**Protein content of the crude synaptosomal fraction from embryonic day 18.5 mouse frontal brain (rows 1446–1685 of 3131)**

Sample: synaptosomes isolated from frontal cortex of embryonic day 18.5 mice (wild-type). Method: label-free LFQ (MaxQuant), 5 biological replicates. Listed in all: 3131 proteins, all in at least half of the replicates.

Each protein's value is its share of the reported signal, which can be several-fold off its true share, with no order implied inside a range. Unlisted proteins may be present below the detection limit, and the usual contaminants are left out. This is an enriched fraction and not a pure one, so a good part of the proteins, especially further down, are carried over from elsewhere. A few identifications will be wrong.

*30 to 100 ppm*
Gene	Protein	Usual location
Aak1	AP2-associated protein kinase 1	cell membrane and membrane
Aarsd1	Alanyl-tRNA editing protein Aarsd1	cytoplasm
Acadvl	Very long-chain specific acyl-CoA dehydrogenase, mitochondrial	mitochondrion
Acbd3	Golgi resident protein GCP60	Golgi and mitochondrion
Afg3l2	Mitochondrial inner membrane m-AAA protease component AFG3L2	mitochondrion
Ago1	Protein argonaute-1	cytoplasm and p-body
Akap5	A-kinase anchor protein 5	postsynaptic recycling endosome membrane and cell projection
Akr7a2	Aflatoxin B1 aldehyde reductase member 2	mitochondrion and Golgi
Aldh4a1	Delta-1-pyrroline-5-carboxylate dehydrogenase, mitochondrial	mitochondrion
Ap1s1	AP-1 complex subunit sigma-1A	Golgi and cytoplasmic vesicle membrane
Apmap	Adipocyte plasma membrane-associated protein	membrane
Arf6	ADP-ribosylation factor 6	cytoplasm and cytosol
Armc1	Armadillo repeat-containing protein 1	cytoplasm and mitochondrion
Armcx4	Armadillo repeat containing, X-linked 4	
Aspscr1	Tether containing UBX domain for GLUT4	endomembrane system and endoplasmic reticulum
Atp9a	Probable phospholipid-transporting ATPase IIA	early endosome membrane and recycling endosome membrane
Bckdhb	2-oxoisovalerate dehydrogenase subunit beta, mitochondrial	mitochondrion
Cacna2d2	Voltage-dependent calcium channel subunit alpha-2/delta-2	membrane
Calm3/Calm2/Calm1	Calmodulin-3	cytoplasm and cytoskeleton
Capn2	Calpain-2 catalytic subunit	cytoplasm and cell membrane
Capn5	Calpain-5	
Capns1	Calpain small subunit 1	cytoplasm and cell membrane
Cbarp	Voltage-dependent calcium channel beta subunit-associated regulatory protein	cytoplasmic vesicle and secretory vesicle
Ccdc47	PAT complex subunit CCDC47	endoplasmic reticulum and rough endoplasmic reticulum membrane
Cdh11	Cadherin-11	cell membrane
Cdh4	Cadherin-4	cell membrane
Celf4	CUGBP Elav-like family member 4	nucleus and cytoplasm
Celsr3	Cadherin EGF LAG seven-pass G-type receptor 3	cell membrane
Chmp5	Charged multivesicular body protein 5	cytoplasm and cytosol
Clcn6	H(+)/Cl(-) exchange transporter 6	late endosome membrane
Clns1a	Methylosome subunit pICln	cytoplasm and cytosol
Cmas	N-acylneuraminate cytidylyltransferase	nucleus
Cnot11	CCR4-NOT transcription complex subunit 11	cytoplasm and nucleus
Cnot2	CCR4-NOT transcription complex subunit 2	cytoplasm and nucleus
Cope	Coatomer subunit epsilon	cytoplasm and Golgi
Cops4	COP9 signalosome complex subunit 4	cytoplasm and nucleus
Cops6	COP9 signalosome complex subunit 6	cytoplasm and nucleus
Cops8	COP9 signalosome complex subunit 8	cytoplasm and nucleus
Copz1	Coatomer subunit zeta-1	cytoplasm and Golgi
Coro1b	Coronin-1B	cytoplasm and cytoskeleton
Cpne1	Copine-1	nucleus and cytoplasm
Cracd	Capping protein-inhibiting regulator of actin dynamics	cytoplasm and cytosol
Crocc	Rootletin	cytoplasm and cytoskeleton
Crym	Ketimine reductase mu-crystallin	cytoplasm
Csk	Tyrosine-protein kinase CSK	cytoplasm and cell membrane
Csnk1d	Casein kinase I isoform delta	cytoplasm and nucleus
Ctps1	CTP synthase 1	cytoplasm and cytosol
Ctsz	Cathepsin Z	lysosome
Cttnbp2	Cortactin-binding protein 2	cytoplasm and cell cortex
Dag1	Dystroglycan 1	secreted and extracellular space
Dap3	Small ribosomal subunit protein mS29	mitochondrion
Dctn6	Dynactin subunit 6	cytoplasm and cytoskeleton
Denr	Density-regulated protein	cytoplasm
Dgke	Diacylglycerol kinase epsilon	membrane and cytoplasm
Dhcr7	7-dehydrocholesterol reductase	endoplasmic reticulum
Dhrs1	Dehydrogenase/reductase SDR family member 1	endoplasmic reticulum
Dhx29	ATP-dependent RNA helicase DHX29	cytoplasm
Dhx30	ATP-dependent RNA helicase DHX30	cytoplasm and mitochondrion
Dlg4	Disks large homolog 4	cell membrane and postsynaptic density
Dnaja3	DnaJ homolog subfamily A member 3, mitochondrial	mitochondrion and cytoplasm
Dnajb6	DnaJ homolog subfamily B member 6	cytoplasm and perinuclear region
Dnajc13	DnaJ heat shock protein family (Hsp40) member C13	
Dnajc9	DnaJ homolog subfamily C member 9	nucleus and cytoplasm
Dynll2	Dynein light chain 2, cytoplasmic	cytoplasm and cytoskeleton
Eif5b	Eukaryotic translation initiation factor 5B	cytoplasm
Emc1	ER membrane protein complex subunit 1	endoplasmic reticulum
Emc2	ER membrane protein complex subunit 2	endoplasmic reticulum
Epha4	Ephrin type-A receptor 4	cell membrane and cell projection
Ephb2	Ephrin type-B receptor 2	cell membrane and cell projection
Eps15l1	Epidermal growth factor receptor substrate 15-like 1	cell membrane and nucleus
Exoc2	Exocyst complex component 2	midbody and midbody ring
Exoc3	Exocyst complex component 3	cytoplasm and perinuclear region
Exoc4	Exocyst complex component 4	midbody and midbody ring
Exoc7	Exocyst complex component 7	cytoplasm and cytosol
Exoc8	Exocyst complex component 8	cytoplasm and perinuclear region
G6pdx	Glucose-6-phosphate 1-dehydrogenase X	cytoplasm and cytosol
Gabra3	Gamma-aminobutyric acid receptor subunit alpha-3	postsynaptic cell membrane and cell membrane
Gak	Cyclin-G-associated kinase	cytoplasm and perinuclear region
Galnt2	Polypeptide N-acetylgalactosaminyltransferase 2	Golgi and secreted
Gapvd1	GTPase-activating protein and VPS9 domain-containing protein 1	membrane and endosome
Gmfb	Glia maturation factor beta	
Golm2	Protein GOLM2	membrane
Gpx1	Glutathione peroxidase 1	cytoplasm and mitochondrion
Gpx4	Phospholipid hydroperoxide glutathione peroxidase GPX4	mitochondrion and cytoplasm
Gstm5	Glutathione S-transferase Mu 5	cytoplasm
Gsto1	Glutathione S-transferase omega-1	cytoplasm and cytosol
Gtpbp1	GTP-binding protein 1	cytoplasm
Hadh	Hydroxyacyl-coenzyme A dehydrogenase, mitochondrial	mitochondrion and nucleus
Hibadh	3-hydroxyisobutyrate dehydrogenase, mitochondrial	mitochondrion
Hmgcl	Hydroxymethylglutaryl-CoA lyase, mitochondrial	mitochondrion and peroxisome
Hmgcr	3-hydroxy-3-methylglutaryl-coenzyme A reductase	endoplasmic reticulum and peroxisome
Hnrnph2	Heterogeneous nuclear ribonucleoprotein H2	nucleus and nucleoplasm
Hnrnpul2	Heterogeneous nuclear ribonucleoprotein U-like protein 2	nucleus
Hook3	Protein Hook homolog 3	cytoplasm and cytoskeleton
Hsd17b8	(3R)-3-hydroxyacyl-CoA dehydrogenase	mitochondrion
Hspa13	Heat shock 70 kDa protein 13	microsome and endoplasmic reticulum
Ide	Insulin-degrading enzyme	cytoplasm and cytosol
Igsf21	Immunoglobulin superfamily member 21	postsynaptic cell membrane
Isoc1	Isochorismatase domain-containing protein 1	
Kmt2a	Histone-lysine N-methyltransferase 2A	nucleus
Lancl1	Glutathione S-transferase LANCL1	cytoplasm and cell membrane
Limch1	LIM and calponin homology domains-containing protein 1	cytoplasm and cytoskeleton
Lman1	Protein ERGIC-53	endoplasmic reticulum and Golgi
Lman2l	VIP36-like protein	endoplasmic reticulum and Golgi
Lnpk	Endoplasmic reticulum junction formation protein lunapark	endoplasmic reticulum
Lrrc40	Leucine-rich repeat-containing protein 40	
Lypla2	Acyl-protein thioesterase 2	cytoplasm
Lztfl1	Leucine zipper transcription factor-like protein 1	cytoplasm
Mcts1/Mcts2	Malignant T-cell-amplified sequence 1	cytoplasm
Mcu	Calcium uniporter protein, mitochondrial	mitochondrion
Mdga1	MAM domain-containing glycosylphosphatidylinositol anchor protein 1	cell membrane
Me1	NADP-dependent malic enzyme	cytoplasm
Me2	NAD-dependent malic enzyme, mitochondrial	mitochondrion
Metap1	Methionine aminopeptidase 1	cytoplasm
Metap2	Methionine aminopeptidase 2	cytoplasm
Mlec	Malectin	endoplasmic reticulum
Mogs	Mannosyl-oligosaccharide glucosidase	endoplasmic reticulum
Mrpl1	Large ribosomal subunit protein uL1m	mitochondrion
Mrpl10	Large ribosomal subunit protein uL10m	mitochondrion
Mrpl21	Large ribosomal subunit protein bL21m	mitochondrion
Mrps21	Small ribosomal subunit protein bS21m	mitochondrion
Mrps35	Small ribosomal subunit protein mS35	mitochondrion
Mtarc2	Mitochondrial amidoxime reducing component 2	mitochondrion and peroxisome
Mtfr1l	Mitochondrial fission regulator 1-like	mitochondrion
Mvb12b	Multivesicular body subunit 12B	endosome and late endosome membrane
Mvd	Diphosphomevalonate decarboxylase	cytoplasm
Mybbp1a	Myb-binding protein 1A	nucleus and nucleolus
Mycbp2	E3 ubiquitin-protein ligase MYCBP2	nucleus and cell projection
Myg1	MYG1 exonuclease	nucleus and nucleoplasm
Myl6	Myosin light polypeptide 6	
Naa30	N-alpha-acetyltransferase 30	cytoplasm and nucleus
Nadk2	NAD kinase 2, mitochondrial	mitochondrion
Ncdn	Neurochondrin	cytoplasm and cytosol
Nck2	Cytoplasmic protein NCK2	cytoplasm and endoplasmic reticulum
Nckap1	Nck-associated protein 1	cell membrane and cell projection
Ndufaf2	NADH dehydrogenase [ubiquinone] 1 alpha subcomplex assembly factor 2	mitochondrion
Ndufb5	NADH dehydrogenase [ubiquinone] 1 beta subcomplex subunit 5, mitochondrial	mitochondrion
Ndufv3	NADH:ubiquinone oxidoreductase core subunit V3	
Nectin2	Nectin-2	cell membrane
Nedd8	Ubiquitin-like protein NEDD8	nucleus
Nf1	Neurofibromin	nucleus and nucleolus
Nif3l1	NIF3-like protein 1	cytoplasm and nucleus
Nlgn2	Neuroligin-2	cell membrane and postsynaptic cell membrane
Nop56	Nucleolar protein 56	nucleus and nucleolus
Nrp1	Neuropilin-1	mitochondrion and cell membrane
Nt5c	5'(3')-deoxyribonucleotidase, cytosolic type	cytoplasm
Ogfr	Opioid growth factor receptor	cytoplasm and nucleus
Oxsr1	Serine/threonine-protein kinase OSR1	cytoplasm
Pak3	Serine/threonine-protein kinase PAK 3	cytoplasm
Pbx1	Pre-B-cell leukemia transcription factor 1	nucleus
Pcbp3	Poly(rC)-binding protein 3	cytoplasm
Pcca	Propionyl-CoA carboxylase alpha chain, mitochondrial	mitochondrion
Pcyox1l	Prenylcysteine oxidase 1-like	secreted
Pdcd5	Programmed cell death protein 5	
Pde2a	cGMP-dependent 3',5'-cyclic phosphodiesterase	cytoplasm and mitochondrion
Pdxk	Pyridoxal kinase	cytoplasm and cytosol
Pepd	Xaa-Pro dipeptidase	
Pfas	Phosphoribosylformylglycinamidine synthase	cytoplasm
Phyhipl	Phytanoyl-CoA hydroxylase-interacting protein-like	
Pin4	Peptidyl-prolyl cis-trans isomerase NIMA-interacting 4	nucleus and nucleolus
Pitpna	Phosphatidylinositol transfer protein alpha isoform	cytoplasm and nucleus
Plxnd1	Plexin-D1	cell membrane and cell projection
Ppfia2	Liprin-alpha-2	cytoplasm and cell surface
Ppp1r14b	Protein phosphatase 1 regulatory subunit 14B	cytoplasm
Ppp1r7	Protein phosphatase 1 regulatory subunit 7	nucleus
Ppp5c	Serine/threonine-protein phosphatase 5	nucleus and cytoplasm
Preb	Guanine nucleotide-exchange factor SEC12	endoplasmic reticulum and nucleus
Prex1	Phosphatidylinositol 3,4,5-trisphosphate-dependent Rac exchanger 1 protein	cytoplasm and cytosol
Prkca	Protein kinase C alpha type	cytoplasm and cell membrane
Prpsap1	Phosphoribosyl pyrophosphate synthase-associated protein 1	
Prpsap2	Phosphoribosyl pyrophosphate synthase-associated protein 2	
Prrt1	Proline-rich transmembrane protein 1	cell membrane and synapse
Ptcd3	Small ribosomal subunit protein mS39	mitochondrion
Ptpn1	Tyrosine-protein phosphatase non-receptor type 1	endoplasmic reticulum
Ptprd	Receptor-type tyrosine-protein phosphatase delta	membrane
Ptprf	Receptor-type tyrosine-protein phosphatase F	membrane
Qars1	Glutamine--tRNA ligase	cytoplasm and cytosol
Rab12	Ras-related protein Rab-12	recycling endosome membrane and lysosome
Rab23	Ras-related protein Rab-23	cell membrane and cytoplasm
Rab8a	Ras-related protein Rab-8A	cell membrane and Golgi
Rab8b	Ras-related protein Rab-8B	cell membrane and cytoplasmic vesicle
Ranbp3	Ran-binding protein 3	cytoplasm and nucleus
Rangap1	Ran GTPase-activating protein 1	cytoplasm and nucleus
Rbm39	RNA-binding protein 39	nucleus
Rnpep	Aminopeptidase B	secreted
RO60	RNA-binding protein Ro60	cytoplasm
Rph3a	Rabphilin-3A	cytoplasmic vesicle and secretory vesicle
Rpl22l1	Ribosomal protein eL22-like 1	
Sar1b	Small COPII coat GTPase SAR1B	endoplasmic reticulum and Golgi
Sec24b	SEC24 homolog B, COPII coat complex component	
Septin3	Neuronal-specific septin-3	cytoplasm and cytoskeleton
Sf1	Splicing factor 1	nucleus
Sf3a1	Splicing factor 3A subunit 1	nucleus
Sh3gl1	Endophilin-A2	cytoplasm and early endosome membrane
Sh3glb1	Endophilin-B1	cytoplasm and Golgi
Skp1	S-phase kinase-associated protein 1	
Slc12a5	Solute carrier family 12 member 5	cell membrane and cell projection
Slc1a5	Neutral amino acid transporter B(0)	cell membrane and melanosome
Slc27a4	Long-chain fatty acid transport protein 4	endoplasmic reticulum
Slc6a11	Sodium- and chloride-dependent GABA transporter 3	cell membrane
Snrpa1	U2 small nuclear ribonucleoprotein A'	nucleus
Snrpf	Small nuclear ribonucleoprotein F	cytoplasm and cytosol
Snx12	Sorting nexin-12	membrane
Snx2	Sorting nexin-2	early endosome membrane and cell projection
Spats2	Spermatogenesis-associated serine-rich protein 2	cytoplasm
Spcs2	Signal peptidase complex subunit 2	endoplasmic reticulum
Srgap2	SLIT-ROBO Rho GTPase-activating protein 2	cell membrane and cell projection
Srgap3	SLIT-ROBO Rho GTPase-activating protein 3	
Stau2	Double-stranded RNA-binding protein Staufen homolog 2	cytoplasm and nucleus
Tagln2	Transgelin-2	
Tars1	Threonine--tRNA ligase 1, cytoplasmic	cytoplasm
Tbcb	Tubulin-folding cofactor B	cytoplasm and cytoskeleton
Tenm4	Teneurin-4	cell membrane and cell projection
Them4	Acyl-coenzyme A thioesterase THEM4	cell membrane and cell projection
Thumpd1	THUMP domain-containing protein 1	
Timm22	Mitochondrial import inner membrane translocase subunit Tim22	mitochondrion
Tm9sf2	Transmembrane 9 superfamily member 2	endosome membrane and Golgi
Tmed4	Transmembrane emp24 domain-containing protein 4	endoplasmic reticulum
Tmem33	Transmembrane protein 33	endoplasmic reticulum and melanosome
Tmpo	Lamina-associated polypeptide 2, isoforms beta/delta/epsilon/gamma	nucleus and chromosome
Tollip	Toll-interacting protein	cytoplasm and endosome
Tra2b	Transformer-2 protein homolog beta	nucleus
Trim32	E3 ubiquitin-protein ligase TRIM32	cytoplasm
Tspan6	Tetraspanin-6	membrane
Tst	Thiosulfate sulfurtransferase	mitochondrion
Ttc3	E3 ubiquitin-protein ligase TTC3	nucleus and cytoplasm
Twf1	Twinfilin-1	cytoplasm and cytoskeleton
Twf2	Twinfilin-2	cytoplasm and cytoskeleton
Uchl3/Uchl4	Ubiquitin carboxyl-terminal hydrolase isozyme L3	cytoplasm
Uchl5	Ubiquitin carboxyl-terminal hydrolase isozyme L5	cytoplasm and nucleus
Unk	RING finger protein unkempt homolog	cytoplasm
Usp9x	Ubiquitin carboxyl-terminal hydrolase 9X	cytoplasm and cytosol
Vac14	Protein VAC14 homolog	endosome membrane and microsome membrane
Vangl2	Vang-like protein 2	cell membrane
Vps16	Vacuolar protein sorting-associated protein 16 homolog	late endosome membrane and lysosome
Vps45	Vacuolar protein sorting-associated protein 45	Golgi and endosome membrane
Vps4a	Vacuolar protein sorting-associated protein 4A	late endosome membrane and midbody
Xpo5	Exportin-5	nucleus and cytoplasm
Yes1	Tyrosine-protein kinase Yes	cell membrane and cytoplasm
Ythdf3	YTH domain-containing family protein 3	cytoplasm and cytosol